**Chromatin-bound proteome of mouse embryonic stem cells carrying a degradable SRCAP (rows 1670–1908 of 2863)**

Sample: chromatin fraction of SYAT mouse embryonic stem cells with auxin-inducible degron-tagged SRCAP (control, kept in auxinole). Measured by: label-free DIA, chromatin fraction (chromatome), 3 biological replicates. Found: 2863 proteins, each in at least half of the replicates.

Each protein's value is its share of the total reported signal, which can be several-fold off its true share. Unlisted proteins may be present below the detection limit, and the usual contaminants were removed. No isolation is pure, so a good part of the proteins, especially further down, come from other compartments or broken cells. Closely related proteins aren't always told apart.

1670. Ywhae; 12 ppm, known location: nucleus and cytoplasm
1671. Fen1; 12 ppm, known location: nucleus and nucleolus
1672. Terf2ip; 12 ppm, known location: nucleus and cytoplasm
1673. Cyfip1; 12 ppm, known location: cytoplasm and perinuclear region
1674. Prdm15; 12 ppm, known location: nucleus
1675. Grhl3; 12 ppm, known location: nucleus
1676. Fn1; 12 ppm, known location: secreted and extracellular space
1677. Zfp280b; 12 ppm
1678. Hpf1; 12 ppm, known location: chromosome and nucleus
1679. Birc5; 12 ppm, known location: cytoplasm and nucleus
1680. Fxr2; 12 ppm, known location: cytoplasm and cytoplasmic ribonucleoprotein granule
1681. Ubr4; 12 ppm, known location: cytoplasm and cytoskeleton
1682. Gpd2; 12 ppm, known location: mitochondrion
1683. Znf608; 12 ppm
1684. Kmt5b; 12 ppm, known location: nucleus and chromosome
1685. Dlgap5; 12 ppm, known location: nucleus and cytoplasm
1686. Taf10; 12 ppm, known location: nucleus
1687. Rars1; 12 ppm, known location: cytoplasm and cytosol
1688. Carmil1; 12 ppm, known location: cytoplasm and cytoskeleton
1689. Atp8b3; 11 ppm, known location: cytoplasmic vesicle and secretory vesicle
1690. Gldc; 11 ppm, known location: mitochondrion
1691. Znf451; 11 ppm, known location: nucleus and pml body
1692. Scml2; 11 ppm
1693. Fkbp3; 11 ppm, known location: nucleus
1694. Snapc4; 11 ppm, known location: nucleus
1695. Clasp2; 11 ppm, known location: cytoplasm and cytoskeleton
1696. Cd2ap; 11 ppm, known location: cytoplasm and cytoskeleton
1697. Vcp; 11 ppm, known location: cytoplasm and cytosol
1698. Nr5a2; 11 ppm, known location: nucleus and chromosome
1699. Chaf1b; 11 ppm, known location: nucleus and cytoplasm
1700. Eif3b; 11 ppm, known location: cytoplasm and stress granule
1701. Cspp1; 11 ppm, known location: cytoplasm and cytoskeleton
1702. Nfx1; 11 ppm, known location: nucleus
1703. Lasp1; 11 ppm, known location: cytoplasm and cell cortex
1704. Rab1a; 11 ppm, known location: Golgi and endoplasmic reticulum
1705. Fam32a; 11 ppm, known location: nucleus
1706. Yme1l1; 11 ppm, known location: mitochondrion
1707. Nom1; 11 ppm, known location: nucleus and nucleolus
1708. Tgif2; 11 ppm, known location: nucleus
1709. Fbxo38; 11 ppm, known location: cytoplasm and cytosol
1710. Dnd1; 11 ppm, known location: nucleus and cytoplasm
1711. Wdr1; 11 ppm, known location: cytoplasm and cytoskeleton
1712. Ice2; 11 ppm, known location: nucleus
1713. Cnot3; 11 ppm, known location: nucleus and cytoplasm
1714. Tonsl; 11 ppm, known location: nucleus and chromosome
1715. Sp1; 11 ppm, known location: nucleus and cytoplasm
1716. Zfp948; 11 ppm
1717. Naa35; 11 ppm, known location: cytoplasm
1718. Naa25; 11 ppm, known location: cytoplasm
1719. Clk2; 11 ppm, known location: nucleus
1720. Tcf7l1; 11 ppm, known location: nucleus
1721. Znf143/Znf76; 11 ppm, known location: nucleus
1722. Pgk1; 11 ppm, known location: cytoplasm and cytosol
1723. Med15; 11 ppm, known location: cytoplasm and nucleus
1724. H1f10; 11 ppm
1725. Gzf1; 11 ppm, known location: nucleus and cytoplasm
1726. Ncoa6; 11 ppm, known location: nucleus
1727. Ticrr; 11 ppm, known location: nucleus
1728. Tcp1; 11 ppm, known location: cytoplasm and cytosol
1729. Hspa4; 11 ppm, known location: cytoplasm
1730. Jade2; 11 ppm
1731. Kmt5a; 11 ppm, known location: nucleus and chromosome
1732. Zbtb10; 11 ppm
1733. Rbms2; 11 ppm, known location: nucleus
1734. Mpg; 11 ppm, known location: cytoplasm and mitochondrion
1735. Ankle2; 11 ppm, known location: endoplasmic reticulum
1736. Glud1; 11 ppm, known location: mitochondrion and endoplasmic reticulum
1737. Cxadr; 11 ppm, known location: cell membrane and basolateral cell membrane
1738. Esrp1; 11 ppm, known location: nucleus
1739. Cdc27; 11 ppm, known location: nucleus and cytoplasm
1740. Banf1; 11 ppm, known location: nucleus and chromosome
1741. Kpna1; 11 ppm, known location: cytoplasm and nucleus
1742. Rnf113a2; 11 ppm
1743. Nav2; 11 ppm
1744. Naca; 11 ppm, known location: cytoplasm and nucleus
1745. Tgs1; 11 ppm, known location: cytoplasm and nucleus
1746. Hspb1; 11 ppm, known location: cytoplasm and nucleus
1747. Mrpl16; 11 ppm, known location: mitochondrion
1748. Cycs; 11 ppm, known location: mitochondrion
1749. Elavl2; 11 ppm
1750. Uba1; 11 ppm, known location: cytoplasm and mitochondrion
1751. Vezf1; 11 ppm
1752. Med12; 11 ppm, known location: nucleus
1753. Polr3a; 10 ppm
1754. Arhgdia; 10 ppm, known location: cytoplasm
1755. Sec24c; 10 ppm
1756. Gja1; 10 ppm, known location: cell membrane and cell junction
1757. Epha2; 10 ppm, known location: cell membrane and cell projection
1758. Sbno1; 10 ppm, known location: nucleus
1759. Exo1; 10 ppm, known location: nucleus
1760. Haus6; 10 ppm
1761. Cct2; 10 ppm, known location: cytoplasm
1762. Map7d3; 10 ppm, known location: cytoplasm and cytoskeleton
1763. Cttn; 10 ppm, known location: cytoplasm and cytoskeleton
1764. Sptbn2; 10 ppm
1765. Gtf2e2; 10 ppm, known location: nucleus
1766. Hrob; 10 ppm, known location: nucleus and chromosome
1767. Ccdc174; 10 ppm, known location: nucleus
1768. Znf830; 10 ppm, known location: nucleus and chromosome
1769. Wdr18; 10 ppm, known location: nucleus and nucleolus
1770. Cdk7; 10 ppm, known location: nucleus and cytoplasm
1771. Uimc1; 10 ppm, known location: nucleus
1772. Mrgbp; 10 ppm, known location: nucleus
1773. Sugp2; 10 ppm, known location: nucleus
1774. Mettl16; 10 ppm, known location: nucleus and cytoplasm
1775. Rac1; 10 ppm, known location: cell membrane and melanosome
1776. Sall2; 10 ppm, known location: nucleus
1777. Pin4; 10 ppm, known location: nucleus and nucleolus
1778. Hspa2; 10 ppm, known location: cytoplasm and cytoskeleton
1779. Plbd2; 10 ppm, known location: lysosome
1780. Cfdp1; 10 ppm, known location: chromosome and centromere
1781. Znf652; 10 ppm, known location: nucleus
1782. Eif4g3; 10 ppm
1783. Tia1; 10 ppm, known location: nucleus and cytoplasm
1784. Med29; 10 ppm, known location: nucleus
1785. Gpatch2; 10 ppm, known location: nucleus and nucleolus
1786. Sfmbt2; 10 ppm, known location: nucleus
1787. Tatdn2; 10 ppm
1788. Exosc4; 10 ppm, known location: cytoplasm and nucleus
1789. Eif4g2; 10 ppm
1790. Nars1; 10 ppm, known location: cytoplasm
1791. Zc3h15; 10 ppm, known location: cytoplasm and nucleus
1792. Spast; 10 ppm, known location: membrane and endoplasmic reticulum
1793. Septin11; 10 ppm, known location: cytoplasm and cytoskeleton
1794. Top3a; 10 ppm, known location: mitochondrion
1795. Polr3b; 9.9 ppm, known location: nucleus and cytoplasm
1796. Tlk2; 9.9 ppm, known location: nucleus and nucleoplasm
1797. Trmt1l; 9.9 ppm, known location: nucleus and nucleolus
1798. Syne2; 9.9 ppm, known location: nucleus and sarcoplasmic reticulum membrane
1799. Csnk2a1; 9.9 ppm, known location: nucleus
1800. Sin3b; 9.8 ppm, known location: nucleus
1801. Znf346; 9.8 ppm, known location: nucleus and nucleolus
1802. Copa; 9.8 ppm, known location: cytoplasm and Golgi
1803. Rsbn1; 9.8 ppm, known location: nucleus
1804. Actr5; 9.8 ppm, known location: nucleus
1805. Hmces; 9.8 ppm, known location: chromosome
1806. Tor1aip1; 9.8 ppm, known location: nucleus
1807. Znf800; 9.8 ppm, known location: nucleus
1808. Lsm11; 9.8 ppm, known location: nucleus
1809. Kdm5c; 9.8 ppm, known location: nucleus
1810. Tfap4; 9.8 ppm
1811. Zfp597; 9.7 ppm
1812. Eme1; 9.7 ppm, known location: nucleus and nucleolus
1813. Atp13a1; 9.7 ppm, known location: endoplasmic reticulum
1814. Exosc6; 9.7 ppm, known location: cytoplasm and nucleus
1815. Rprd1a; 9.7 ppm, known location: nucleus
1816. FAM120A; 9.7 ppm, known location: cytoplasm and cell membrane
1817. Ckap4; 9.6 ppm, known location: endoplasmic reticulum and cell membrane
1818. Foxo1; 9.6 ppm, known location: cytoplasm and nucleus
1819. Tnrc6a; 9.6 ppm, known location: cytoplasm and p-body
1820. Edf1; 9.6 ppm, known location: cytoplasm and nucleus
1821. Pms1; 9.6 ppm
1822. Rev3l; 9.6 ppm, known location: nucleus
1823. Top3b; 9.6 ppm
1824. Bcl7a; 9.6 ppm
1825. Usf1; 9.5 ppm, known location: nucleus
1826. Iars2; 9.5 ppm, known location: mitochondrion
1827. Cnot9; 9.5 ppm, known location: nucleus and cytoplasm
1828. Grsf1; 9.5 ppm, known location: mitochondrion
1829. Babam2; 9.5 ppm, known location: cytoplasm and nucleus
1830. Mthfd1l; 9.5 ppm, known location: mitochondrion
1831. Thoc6; 9.5 ppm, known location: nucleus
1832. Foxk1; 9.5 ppm, known location: nucleus and cytoplasm
1833. Pole3; 9.5 ppm, known location: nucleus
1834. Mcm9; 9.4 ppm, known location: nucleus and chromosome
1835. Slc4a1ap; 9.4 ppm
1836. Cisd3; 9.4 ppm, known location: mitochondrion
1837. Ddx55; 9.4 ppm, known location: nucleus and nucleoplasm
1838. Prorp; 9.4 ppm, known location: mitochondrion
1839. Ints3; 9.4 ppm, known location: nucleus and cytoplasm
1840. Srpk2; 9.4 ppm, known location: cytoplasm and nucleus
1841. Mettl14; 9.3 ppm, known location: nucleus
1842. Zfp998; 9.3 ppm
1843. Parp2; 9.3 ppm, known location: nucleus and chromosome
1844. Dctn1; 9.3 ppm, known location: cytoplasm and cytoskeleton
1845. Cep85; 9.3 ppm, known location: cytoplasm and cytoskeleton
1846. Dnajb12; 9.3 ppm, known location: endoplasmic reticulum and nucleus
1847. Cenpp; 9.3 ppm, known location: nucleus and chromosome
1848. Gprasp1; 9.3 ppm, known location: cytoplasm
1849. Trim25; 9.3 ppm, known location: cytoplasm and stress granule
1850. Pola1; 9.3 ppm, known location: nucleus and cytoplasm
1851. Acly; 9.3 ppm, known location: cytoplasm and cytosol
1852. Map4k4; 9.2 ppm, known location: cytoplasm
1853. Acsl3; 9.2 ppm, known location: mitochondrion and peroxisome
1854. Cnot10; 9.2 ppm, known location: cytoplasm and nucleus
1855. Mif; 9.2 ppm, known location: secreted and cytoplasm
1856. Tada2a; 9.2 ppm, known location: nucleus and chromosome
1857. Ahnak2; 9.2 ppm
1858. Cenph; 9.2 ppm, known location: nucleus and chromosome
1859. Pola2; 9.2 ppm, known location: nucleus
1860. Ddx19a; 9.2 ppm, known location: cytoplasm and nucleus
1861. Znf668; 9.2 ppm, known location: nucleus
1862. Cald1; 9.1 ppm
1863. Ywhag; 9.1 ppm, known location: cytoplasm and cytosol
1864. Dppa3; 9.1 ppm, known location: nucleus and cytoplasm
1865. Mtbp; 9.1 ppm
1866. Alkbh5; 9.1 ppm, known location: nucleus
1867. Amt; 9.1 ppm, known location: mitochondrion
1868. Usp19; 9.1 ppm, known location: endoplasmic reticulum
1869. Enkd1; 9.1 ppm, known location: cytoplasm and cytoskeleton
1870. IntS13; 9.1 ppm, known location: nucleus and cytoplasm
1871. Tp53; 9 ppm, known location: cytoplasm and nucleus
1872. Rdx; 9 ppm, known location: cell membrane and cytoplasm
1873. Mogs; 9 ppm, known location: endoplasmic reticulum
1874. Akap1; 8.9 ppm, known location: mitochondrion and endoplasmic reticulum
1875. Nmnat1; 8.9 ppm, known location: nucleus and cytoplasm
1876. Ufm1; 8.9 ppm, known location: nucleus and cytoplasm
1877. Pnkp; 8.9 ppm, known location: nucleus
1878. Haspin; 8.9 ppm, known location: nucleus and chromosome
1879. Utp14b; 8.9 ppm, known location: nucleus and nucleolus
1880. Ttc17; 8.9 ppm, known location: cytoplasm and cell membrane
1881. Xrn1; 8.9 ppm, known location: cytoplasm
1882. Gcfc2; 8.8 ppm, known location: nucleus and nucleoplasm
1883. Nrf1; 8.8 ppm, known location: nucleus
1884. Xrcc6; 8.8 ppm, known location: nucleus and chromosome
1885. Cep43; 8.8 ppm, known location: cytoplasm and cytoskeleton
1886. Arpc1b; 8.8 ppm, known location: cytoplasm and cytoskeleton
1887. Ube2i; 8.8 ppm, known location: nucleus and cytoplasm
1888. Taok2; 8.8 ppm, known location: cytoplasmic vesicle membrane and cytoplasm
1889. Ankhd1; 8.7 ppm
1890. Ints5; 8.7 ppm, known location: nucleus and cytoplasm
1891. Dnajb11; 8.7 ppm, known location: endoplasmic reticulum
1892. Pclaf; 8.7 ppm, known location: nucleus and cytoplasm
1893. Pfkl; 8.7 ppm, known location: cytoplasm
1894. Cxxc1; 8.7 ppm, known location: nucleus
1895. Cryzl1; 8.6 ppm, known location: early endosome
1896. Copg1; 8.6 ppm, known location: cytoplasm and cytosol
1897. Zmat2; 8.6 ppm, known location: nucleus
1898. Arid4b; 8.6 ppm, known location: nucleus
1899. Hsph1; 8.6 ppm, known location: cytoplasm and nucleus
1900. Kpna4; 8.6 ppm, known location: cytoplasm and nucleus
1901. Dhx16; 8.6 ppm
1902. Agps; 8.6 ppm, known location: peroxisome
1903. Ywhaq; 8.6 ppm, known location: cytoplasm
1904. Ugt2a3; 8.5 ppm, known location: membrane
1905. Rarg; 8.5 ppm, known location: nucleus and cytoplasm
1906. Csrp1; 8.5 ppm, known location: nucleus
1907. Cfap20; 8.5 ppm, known location: nucleus and cytoplasm
1908. Tcf3; 8.5 ppm, known location: nucleus